FEN1 Flap endonuclease 1, Gallus gallus [Q5ZLN4]

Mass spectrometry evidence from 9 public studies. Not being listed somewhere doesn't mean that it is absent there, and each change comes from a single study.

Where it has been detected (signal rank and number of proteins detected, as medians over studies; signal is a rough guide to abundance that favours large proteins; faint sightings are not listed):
• DF-1 cells; #340 of 2800 (1 study)
• DF-1 cells (Gallus gallus with Infectious bursal disease virus); #420 of 2900 (1 study)
• midbrain; #670 of 5800 (1 study)
• DT40 cells; #630 of 5100 (2 studies, 510 to 750)
• embryonic fibroblasts; #1300 of 2300 (1 study)
• bursa of Fabricius (Gallus gallus with Reticuloendotheliosis virus); #2100 of 5600 (1 study)
• brain; #3000 of 6300 (1 study)
• liver; #3300 of 5300 (1 study)

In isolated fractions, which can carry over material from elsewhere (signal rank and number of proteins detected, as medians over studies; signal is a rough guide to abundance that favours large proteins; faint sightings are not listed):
• DT40 cells, chromatin; #190 of 4200 (1 study)

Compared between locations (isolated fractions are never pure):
• Gallus gallus embryo cells; migrasomes (collagen) vs cell body: 1.5x lower (n=3)
• Gallus gallus embryo cells; migrasomes (trypsin) vs cell body: 1.6x lower (n=2)